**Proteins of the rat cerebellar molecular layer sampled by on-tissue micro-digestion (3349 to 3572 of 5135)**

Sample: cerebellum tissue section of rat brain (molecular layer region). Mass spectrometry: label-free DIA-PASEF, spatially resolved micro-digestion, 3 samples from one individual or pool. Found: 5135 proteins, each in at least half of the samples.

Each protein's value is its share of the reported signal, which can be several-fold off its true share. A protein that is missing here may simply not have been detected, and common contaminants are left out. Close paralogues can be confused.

rank	symbol	protein_name	share (ppm)	detected_in
3349	Ppp6r2	Protein phosphatase 6, regulatory subunit 2	17	3/3
3350	Osbpl8	Oxysterol-binding protein	17	3/3
3351	Mertk	Tyrosine-protein kinase Mer	17	3/3
3352	Trappc2l	Trafficking protein particle complex subunit 2-like protein	17	3/3
3353	Flad1		17	3/3
3354	Srpra	Signal recognition particle receptor subunit alpha	17	3/3
3355	Naa50	N-alpha-acetyltransferase 50	17	3/3
3356	Ube3c	Ubiquitin-protein ligase E3C	17	3/3
3357	Tmod3	RCG25684, isoform CRA_a	17	3/3
3358	Spart	Spartin	17	3/3
3359	Armc6	Armadillo repeat containing 6	17	3/3
3360	Ppp1cc	Serine/threonine-protein phosphatase PP1-gamma catalytic subunit	17	3/3
3361	Hdac4	Histone deacetylase 4	17	3/3
3362	Tor1aip1	Torsin-1A-interacting protein 1	17	3/3
3363	Dnaja4	DnaJ (Hsp40) homolog, subfamily A, member 4	17	3/3
3364	Prkag2		17	3/3
3365	Tsc22d4	TSC22 domain family protein 4	17	3/3
3366	Pltp	Phospholipid transfer protein	17	3/3
3367	Eml4	Echinoderm microtubule-associated protein-like 4	17	3/3
3368	Ttyh3	Protein tweety homolog	17	3/3
3369	Penk	Proenkephalin-A	17	3/3
3370	Fbxo41	F-box protein 41	17	3/3
3371	Ankrd13a	Ankyrin repeat domain 13a	17	3/3
3372	Surf1	Surfeit locus protein 1	17	3/3
3373	Golga2	Golgin subfamily A member 2	17	3/3
3374	Zyg11b	Zyg-11 family member B, cell cycle regulator	17	3/3
3375	Prcc	Papillary renal cell carcinoma (Translocation-associated) (Predicted)	17	3/3
3376	Cmbl	Carboxymethylenebutenolidase homolog	17	3/3
3377	Upf2	UPF2, regulator of nonsense mediated mRNA decay	17	3/3
3378	Scfd2	Sec1 family domain containing 2	17	3/3
3379	Micu1	Calcium uptake protein 1, mitochondrial	17	3/3
3380	Arap2	Arf-GAP with Rho-GAP domain, ANK repeat and PH domain-containing protein 2	17	3/3
3381	Cc2d1b	Coiled-coil and C2 domain-containing protein 1B	17	3/3
3382	Slc7a2	Cationic amino acid transporter 2	17	3/3
3383	Gfm2	Ribosome-releasing factor 2, mitochondrial	17	3/3
3384	Camk1d	calcium/calmodulin-dependent protein kinase	16	3/3
3385	Dkc1	H/ACA ribonucleoprotein complex subunit DKC1	16	3/3
3386	Ramac	Similar to RIKEN cDNA 2610204K14	16	3/3
3387	Synrg	Synergin gamma	16	3/3
3388	Arhgap39	Rho GTPase-activating protein 39	16	3/3
3389	Wipf1	WAS/WASL-interacting protein family member 1	16	3/3
3390	Plcl1	Inactive phospholipase C-like protein 1	16	3/3
3391	Ptprf	Receptor-type tyrosine-protein phosphatase F	16	3/3
3392	Tceal5	RCG20041, isoform CRA_a	16	3/3
3393	Commd6	COMM domain-containing protein 6	16	3/3
3394	Lztr1	Leucine zipper like post translational regulator 1	16	3/3
3395	Phka1	Phosphorylase b kinase regulatory subunit alpha, skeletal muscle isoform	16	3/3
3396	Eps8	Epidermal growth factor receptor kinase substrate 8	16	3/3
3397	Uprt	Uracil phosphoribosyltransferase homolog	16	3/3
3398	Scyl2	SCY1-like protein 2	16	3/3
3399	Zfp385a	Zinc finger protein 385A	16	3/3
3400	Tigar	Fructose-2,6-bisphosphatase TIGAR	16	3/3
3401	Cdk5rap2	CDK5 regulatory subunit-associated protein 2	16	3/3
3402	Spag1	Sperm-associated antigen 1	16	3/3
3403	Clcn4	H(+)/Cl(-) exchange transporter 4	16	3/3
3404	Serpina4	Serine (Or cysteine) proteinase inhibitor, clade A (Alpha-1 antiproteinase, antitrypsin), member 4	16	3/3
3405	Pde1b	Dual specificity calcium/calmodulin-dependent 3',5'-cyclic nucleotide phosphodiesterase 1B	16	3/3
3406	Rabgef1	RAB guanine nucleotide exchange factor 1	16	3/3
3407	Cit	Citron rho-interacting kinase	16	3/3
3408	Nop16	Nucleolar protein 16	16	3/3
3409	Grik3	Glutamate receptor ionotropic, kainate 3	16	3/3
3410	Stk38l	non-specific serine/threonine protein kinase	16	3/3
3411	Sf3b4	Splicing factor 3B subunit 4	16	3/3
3412	Tango2	Transport and golgi organization 2 homolog	16	3/3
3413	Tbc1d10a	TBC1 domain family, member 10a	16	3/3
3414	Fam168a	Family with sequence similarity 168, member A	16	3/3
3415	Gatb	Glutamyl-tRNA(Gln) amidotransferase subunit B, mitochondrial	16	3/3
3416	Hscb	Iron-sulfur cluster co-chaperone protein HscB	16	3/3
3417	Vwa1	von Willebrand factor A domain-containing protein 1	16	3/3
3418	Endog	Endonuclease	16	3/3
3419	Ube2z	Ubiquitin-conjugating enzyme E2 Z	16	3/3
3420	Uckl1	Uridine-cytidine kinase	16	3/3
3421	Herc1	HECT and RLD domain containing E3 ubiquitin protein ligase family member 1	16	3/3
3422	Bcam	Basal cell adhesion molecule	16	3/3
3423	Amigo1	Amphoterin-induced protein 1	16	3/3
3424	Pkn1	Serine/threonine-protein kinase N1	16	3/3
3425	Dgkh	Diacylglycerol kinase	16	3/3
3426	Kit	Mast/stem cell growth factor receptor	16	3/3
3427	Cops7b	COP9 (Constitutive photomorphogenic) homolog, subunit 7b (Arabidopsis thaliana) (Predicted), isoform CRA_b	16	3/3
3428	Pitpnm2	Phosphatidylinositol transfer protein, membrane-associated 2	16	3/3
3429	Elmo1	Engulfment and cell motility 1, ced-12 homolog (C. elegans) (Predicted), isoform CRA_a	16	3/3
3430	Pdcd2l	RCG53787	16	3/3
3431	Stat3	Signal transducer and activator of transcription 3	16	3/3
3432	Paf1	RNA polymerase II-associated factor 1 homolog	16	3/3
3433	Jak1	Tyrosine-protein kinase	16	3/3
3434	Abcb1a	P-type phospholipid transporter	16	3/3
3435	Amot	Angiomotin	16	2/3
3436	Abcd2	ATP-binding cassette sub-family D member 2	16	3/3
3437	Sf3a2	Splicing factor 3A subunit 2	16	3/3
3438	Dad1	Dolichyl-diphosphooligosaccharide--protein glycosyltransferase subunit DAD1	16	3/3
3439	Ccdc88a	Coiled coil domain containing 88A	16	3/3
3440	Dpp8	dipeptidyl-peptidase IV	16	3/3
3441	Supt5h	Transcription elongation factor SPT5	16	3/3
3442	Bltp1	Bridge-like lipid transfer protein family member 1	16	3/3
3443	Raph1	Ras association (RalGDS/AF-6) and pleckstrin homology domains 1	16	3/3
3444	Zc3h14	Zinc finger CCCH domain-containing protein 14	16	3/3
3445	Chga	Chromogranin-A	16	3/3
3446	Sipa1l3	RCG54282	16	3/3
3447	Ubtd1	Ubiquitin domain-containing protein 1	16	3/3
3448	Rpl14	Large ribosomal subunit protein eL14	16	3/3
3449	Usp32	Ubiquitin carboxyl-terminal hydrolase 32	16	3/3
3450	Mon2	Protein MON2 homolog	16	3/3
3451	Cnot7	poly(A)-specific ribonuclease	16	3/3
3452	Tmed8		16	3/3
3453	Sema4b	Semaphorin-4B	16	3/3
3454	Ttbk1	non-specific serine/threonine protein kinase	16	3/3
3455	Ttc9b	Uncharacterized protein RGD1306256_predicted	16	3/3
3456	Rbbp7	Histone-binding protein RBBP7	16	3/3
3457	Calm1/Calm2/Calm3	Calmodulin-1	16	3/3
3458	Ccdc115	Vacuolar ATPase assembly protein VMA22	16	3/3
3459	Cdh11	Cadherin 11, isoform CRA_b	16	3/3
3460	Rmdn1	Regulator of microtubule dynamics protein 1	16	3/3
3461	Gng10	Guanine nucleotide-binding protein subunit gamma	16	3/3
3462	Mrpl10	Large ribosomal subunit protein uL10m	16	3/3
3463	Nacad	NAC alpha domain containing	16	3/3
3464	Thnsl1	Threonine synthase-like 1	16	3/3
3465	Asphd2	Aspartate beta-hydroxylase domain-containing protein 2	16	3/3
3466	Drg1	Developmentally-regulated GTP-binding protein 1	16	3/3
3467	Vps35l	VPS35 endosomal protein-sorting factor-like	16	3/3
3468	Alkbh3	Alpha-ketoglutarate-dependent dioxygenase alkB homolog 3	15	3/3
3469	Tbc1d23	TBC1 domain family member 23	15	3/3
3470	Tacc2	Transforming, acidic coiled-coil containing protein 2	15	3/3
3471	Tmem9b	TMEM9 domain family, member B (Predicted), isoform CRA_b	15	3/3
3472	Pja2	E3 ubiquitin-protein ligase Praja-2	15	3/3
3473	Psmg1	Proteasome assembly chaperone 1	15	3/3
3474	Vgf	Neurosecretory protein VGF	15	3/3
3475	Larp7	La-related protein 7	15	3/3
3476	Retreg3	RETREG1-3/ARL6IP-like N-terminal reticulon-homology domain-containing protein	15	3/3
3477	Clptm1	CLPTM1 regulator of GABA type A receptor forward trafficking	15	3/3
3478	Exoc1	Exocyst complex component 1	15	3/3
3479	Ric8a	Chaperone Ric-8A	15	3/3
3480	H1f10	H1.10 linker histone	15	3/3
3481	Map1	T-kininogen 1	15	3/3
3482	Wdr77	Methylosome protein WDR77	15	3/3
3483	Plekha6	Pleckstrin homology domain containing A6	15	3/3
3484	Ano8	Anoctamin	15	3/3
3485	Elfn2	Extracellular leucine-rich repeat and fibronectin type III domain containing 2	15	3/3
3486	Cpsf6	Cleavage and polyadenylation specificity factor subunit 6	15	3/3
3487	Kcnj6	G protein-activated inward rectifier potassium channel 2	15	3/3
3488	Cyp2d4	Cytochrome P450 2D4	15	3/3
3489	Lingo1	Leucine rich repeat and Ig domain containing 1	15	3/3
3490	Adprhl1	Inactive ADP-ribosyltransferase ARH2	15	3/3
3491	Phyh	Phytanoyl-CoA dioxygenase, peroxisomal	15	3/3
3492	Pigs	GPI-anchor transamidase component PIGS	15	3/3
3493	Smpd3	Sphingomyelin phosphodiesterase 3	15	3/3
3494	Aida	Axin interactor, dorsalization-associated protein	15	3/3
3495	Erbin	Erbin	15	3/3
3496	Sympk	Symplekin scaffold protein	15	3/3
3497	Pdxk	Pyridoxal kinase	15	3/3
3498	Fam177a1	Family with sequence similarity 177, member A1	15	3/3
3499	Sephs1	Selenide, water dikinase 1	15	3/3
3500	Dera	Deoxyribose-phosphate aldolase	15	3/3
3501	Spred1	Sprouty protein with EVH-1 domain 1, related sequence	15	3/3
3502	Shf	Src homology 2 domain containing F	15	3/3
3503	Slc12a9	Solute carrier family 12 member 9	15	3/3
3504	Bub3	Mitotic checkpoint protein BUB3	15	3/3
3505	Glo1	Lactoylglutathione lyase	15	3/3
3506	Golga5	Golgin subfamily A member 5	15	3/3
3507	Rab31	Ras-related protein Rab-31	15	3/3
3508	Rims2	Regulating synaptic membrane exocytosis protein 2	15	3/3
3509	Stim2	Stromal interaction molecule 2 (Predicted)	15	3/3
3510	RGD1563257_predicted	Ubiquitin-conjugating enzyme E2 H	15	3/3
3511	Cnot3	CCR4-NOT transcription complex, subunit 3	15	3/3
3512	Cav1	Caveolin-1	15	3/3
3513	Ythdf3	YTH domain-containing family protein	15	3/3
3514	RT1.A1(f)	RT1.A1(F) protein	15	3/3
3515	Mtrex	Exosome RNA helicase MTR4	15	3/3
3516	Naca	Nascent polypeptide associated complex subunit alpha	15	3/3
3517	Plekha7	Pleckstrin homology domain containing A7	15	3/3
3518	Ranbp6	Ran-binding protein 6	15	3/3
3519	Fuca1	Tissue alpha-L-fucosidase	15	3/3
3520	Rab11fip2	Rab11 family-interacting protein 2	15	3/3
3521	Tmem94	Transmembrane protein 94	15	3/3
3522	Sos1	Son of sevenless homolog 1 (Drosophila)	15	3/3
3523	Impdh2	Inosine-5'-monophosphate dehydrogenase 2	15	3/3
3524	Ica1	Islet cell autoantigen 1	15	3/3
3525	Fam50a	Similar to XAP-5 protein (Predicted), isoform CRA_a	15	3/3
3526	Nup93	Nuclear pore complex protein Nup93	15	3/3
3527	Chn1	N-chimaerin	15	3/3
3528	Zc3h7b	Zinc finger CCCH-type containing 7B	15	3/3
3529	Cds1	Phosphatidate cytidylyltransferase 1	15	3/3
3530	Wwp1		15	3/3
3531	Srrm1	Serine and arginine repetitive matrix 1	15	3/3
3532	Polr1c	DNA-directed RNA polymerases I and III subunit RPAC1	15	3/3
3533	Pi4k2a	Phosphatidylinositol 4-kinase type 2-alpha	15	3/3
3534	Tsc2	Tuberin	15	3/3
3535	Erlin1	Erlin	15	3/3
3536	Vps28	Vacuolar protein sorting-associated protein 28 homolog	15	3/3
3537	Sh3kbp1	SH3 domain-containing kinase-binding protein 1	15	3/3
3538	Ptprm	protein-tyrosine-phosphatase	15	3/3
3539	Ndufaf5	Arginine-hydroxylase NDUFAF5, mitochondrial	15	3/3
3540	Paox	Polyamine oxidase	15	3/3
3541	Bcl2l2	Bcl-2-like protein 2	15	3/3
3542	Fah	Fumarylacetoacetase	15	3/3
3543	Vps33a	Vacuolar protein sorting-associated protein 33A	15	3/3
3544	Cox20	Cytochrome c oxidase assembly protein COX20, mitochondrial	15	3/3
3545	Mad1l1	Mitotic arrest deficient 1 like 1	15	3/3
3546	Scn8a	Sodium channel protein type 8 subunit alpha	15	3/3
3547	Atp6ap1	V-type proton ATPase subunit S1	15	3/3
3548	Nploc4	Nuclear protein localization protein 4 homolog	15	3/3
3549	Gba2	Non-lysosomal glucosylceramidase	15	3/3
3550	Klc4	Kinesin light chain 4	15	3/3
3551	Smim26	RGD1566320 (Predicted)	15	3/3
3552	Gpc4	Glypican 4	15	3/3
3553	Rer1	Protein RER1	15	3/3
3554	Becn1	Beclin-1	15	3/3
3555	Rprd2	Regulation of nuclear pre-mRNA domain containing 2	15	3/3
3556	Slmap	Sarcolemmal membrane-associated protein	15	3/3
3557	Pcdh9	Protocadherin 9	15	3/3
3558	Dcxr	L-xylulose reductase	15	3/3
3559	Zpr1	Zinc finger protein ZPR1	15	3/3
3560	Map3k20	Mitogen-activated protein kinase kinase kinase 20	15	3/3
3561	Dag1	Dystroglycan 1	15	3/3
3562	Tmem30a	Cell cycle control protein 50A	15	3/3
3563	Armt1	Damage-control phosphatase ARMT1	15	3/3
3564	Prkag1	5'-AMP-activated protein kinase subunit gamma-1	15	3/3
3565	Cdc26	Anaphase-promoting complex subunit CDC26	15	3/3
3566	Tm9sf2	Transmembrane 9 superfamily member 2	15	3/3
3567	Dcun1d1	DCN1-like protein	14	3/3
3568	Cpsf1		14	3/3
3569	Uvrag	Similar to UV radiation resistance associated, isoform CRA_d	14	3/3
3570	Gna12	Guanine nucleotide-binding protein subunit alpha-12	14	3/3
3571	Sbno1	Protein strawberry notch homolog 1	14	3/3
3572	Hm13	MCTS family member 2	14	3/3